rps15, Small ribosomal subunit protein uS15c in Arabidopsis thaliana

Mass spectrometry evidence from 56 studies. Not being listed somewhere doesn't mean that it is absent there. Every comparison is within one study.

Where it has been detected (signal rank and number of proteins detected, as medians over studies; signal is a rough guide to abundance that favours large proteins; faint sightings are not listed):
rosette; no. 370 of 3800 (3 studies, 290 to 1100)
whole plant; no. 490 of 4600 (5 studies, 230 to 1000)
shoot; no. 550 of 4400 (5 studies, 410 to 2600)
seedling (Arabidopsis thaliana with Actinacidiphila bryophytorum); no. 500 of 2400 (1 study)
seedling (Arabidopsis thaliana with Actinacidiphila cocklensis); no. 620 of 2400 (1 study)
seedling; no. 780 of 3800 (17 studies, middle half 450 to 1100)
leaf; no. 750 of 2600 (11 studies, middle half 650 to 940)
seed; no. 1500 of 4600 (2 studies, 960 to 2100)
leaf epidermis (Arabidopsis thaliana with Fusarium graminearum); no. 2200 of 3600 (1 study)
leaf epidermis; no. 2500 of 3700 (1 study)

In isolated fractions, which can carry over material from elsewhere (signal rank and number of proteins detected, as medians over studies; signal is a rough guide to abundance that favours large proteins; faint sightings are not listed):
leaf, membranes; no. 110 of 2600 (1 study)
leaf, thylakoid membranes; no. 240 of 1100 (3 studies, 180 to 240)
leaf, soluble fraction; no. 380 of 2000 (2 studies, 230 to 530)
shoot, thylakoids; no. 490 of 2600 (1 study)
seed, monosomes; no. 1900 of 6300 (1 study)

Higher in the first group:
seeds of Arabidopsis thaliana Col-0; 72 h vs 48 h after imbibition: 2.7× (n=3)
seeds of Arabidopsis thaliana accession Col-0; imbibed (48 h) vs after-ripened seeds, monosomal fraction: 7.1× (n=3)
seeds of Arabidopsis thaliana accession Col-0; imbibed (48 h) vs freshly harvested seeds, polysomal fraction: 3.3× (n=3)
seedlings of Arabidopsis thaliana Col-0; clpc1 mutant vs wild type: 1.8× (n=3)
whole seedlings of Arabidopsis thaliana Col-0 grown 3 days in the dark; 24 h white light vs 0 h (etiolated): 3.2× (n=3)
whole seedlings of Arabidopsis thaliana Col-0 grown 3 days in the dark; 48 h white light vs 0 h (etiolated): 6× (n=3)
whole seedlings of Arabidopsis thaliana Col-0 grown 3 days in the dark; 72 h white light vs 0 h (etiolated): 8× (n=3)
whole seedlings of Arabidopsis thaliana Col-0 grown 3 days in the dark; 96 h white light vs 0 h (etiolated): 7.8× (n=3)
shoots of Arabidopsis thaliana seedlings; 48 h phosphate resupply vs continued phosphate starvation: 4.7× (n=4)

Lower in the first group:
rosette leaves of hydroponically grown Arabidopsis thaliana Col-0 plants; iron deficiency vs control: 2.2× (n=4)
rosette leaves of hydroponically grown Arabidopsis thaliana Col-0 plants; simultaneous copper and iron deficiency vs control: 4× (n=4)
seeds of Arabidopsis thaliana accession Cvi-0 vs seeds of Arabidopsis thaliana accession Col-0; Cvi-0 vs Col-0, imbibed seeds, monosomal fraction: 15× (n=3)
seeds of Arabidopsis thaliana accession Cvi-0 vs seeds of Arabidopsis thaliana accession Col-0; Cvi-0 vs Col-0, imbibed seeds, polysomal fraction: 4.1× (n=3)
3-day-old Arabidopsis thaliana seedlings; bpg2-2 mutant vs wild type: 5× (n=3)
3-day-old Arabidopsis thaliana seedlings; heterozygous uS10c deletion vs wild type: 1.6× (n=3)
3-day-old Arabidopsis thaliana seedlings; bpg2 mutant with heterozygous uS10c deletion vs wild type: 13× (n=3)
seedlings of Arabidopsis thaliana Col-0; 150 mM NaCl for 2 days vs untreated, in Col-0: 5.1× (n=3)
seedlings of Arabidopsis thaliana bes1-D mutant; 150 mM NaCl for 2 days vs untreated, in bes1-D: 3× (n=3)
12-day-old Arabidopsis thaliana seedlings; snap33-1 mutant vs wild type: 2.1× (n=3)
6-day-old Arabidopsis thaliana Col-0 seedlings; lincomycin vs untreated, in Col-0: quantified only in Col-0 control (n=3)
whole Arabidopsis thaliana plants; var1-1 mutant vs wild type, under cold stress at 12 °C: 2.8× (n=3)
Arabidopsis thaliana Col-0 plants; nitrogen starvation vs control with nitrogen: 2.1× (n=4)
Arabidopsis thaliana plants; nitrogen starvation vs control with nitrogen, in atg5 knockout: 4.1× (n=4)
Arabidopsis thaliana plants; nitrogen starvation vs control with nitrogen, in atg7 knockout: 5× (n=4)
Arabidopsis thaliana plants; nitrogen starvation vs control with nitrogen, in atg8 nine-gene mutant: 3.4× (n=4)

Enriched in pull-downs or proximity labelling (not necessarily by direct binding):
streptavidin-enriched biotinylated proteins from aerial parts of estradiol-induced transgenic Arabidopsis thaliana plants; MKK2-TurboID pull-down vs TurboID alone: quantified only in MKK2-TurboID (n=3)
anti-GFP pull-downs from nuclear extracts of induced inflorescences of Arabidopsis thaliana pSPL:SPL-GFP pAP1:AP1-GR ap1 cal plants at 9 days after induction vs nuclear extracts of induced inflorescences of Arabidopsis thaliana pSPL:SPL-GFP pAP1:AP1-GR ap1 cal plants at 9 days after induction; SPL-GFP anti-GFP pull-down vs input: 5.2× (n=4)
anti-GFP pull-downs from leaves of adult Arabidopsis thaliana plants inoculated with Pseudomonas syringae pv. tomato DC3000 (HopZ1a); YFP-RH3 pull-down vs untransformed control, Pst DC3000 (HopZ1a) inoculated: 4.4× (n=3)
affinity purifications from Arabidopsis thaliana seedlings; PAG1 pull-down vs untagged Col-0 control, both without ATP: 3.7× (n=3)
anti-GFP pull-downs from 7-day-old Arabidopsis thaliana seedlings expressing AP-3β-GFP vs anti-GFP pull-downs from 7-day-old Arabidopsis thaliana seedlings expressing GFP; AP-3β-GFP pull-down vs GFP alone: quantified only in AP-3β-GFP (n=2)
streptavidin pull-downs of biotinylated proteins from Arabidopsis thaliana seedlings expressing TurboID; ERC1-TurboID pull-down vs TurboID alone: quantified only in ERC1-TurboID (n=3)